== Ccdc89 (Coiled-coil domain-containing protein 89), Mus musculus ==

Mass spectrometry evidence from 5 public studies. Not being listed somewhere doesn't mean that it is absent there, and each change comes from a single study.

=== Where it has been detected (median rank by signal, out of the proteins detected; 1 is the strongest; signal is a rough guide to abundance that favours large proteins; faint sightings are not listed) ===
• testis [#2100 of 7200 (2 studies, 1400 to 2800)]
• round spermatids [#2100 of 6100 (2 studies, 1500 to 2600)]

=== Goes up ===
• early diplotene vs late pachytene spermatocytes [sorted male germ cells from mouse testis]: 5.2× (n=3)

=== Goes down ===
• NHWD870 (4 mg/kg, 3 weeks) vs untreated [testis of six-week-old male C57 mice]: 1.9× (n=3)